== 3beta,6beta,19alpha,24-Tetrahydroxyurs-12-en-28-oic acid ==

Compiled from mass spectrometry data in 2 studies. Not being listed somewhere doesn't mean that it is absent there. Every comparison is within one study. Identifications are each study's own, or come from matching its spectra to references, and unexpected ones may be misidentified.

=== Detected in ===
- fruit (Prunus armeniaca)  1 study

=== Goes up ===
- infested gallery phloem vs adjacent uninfested phloem — phloem of green ash (Fraxinus pennsylvanica) trees infested by emerald ash borer, sampled in a natural forest — 18× (n=4)
- infested gallery phloem vs adjacent uninfested phloem — phloem of white ash (Fraxinus americana) trees infested by emerald ash borer, sampled in a natural forest — 10× (n=4)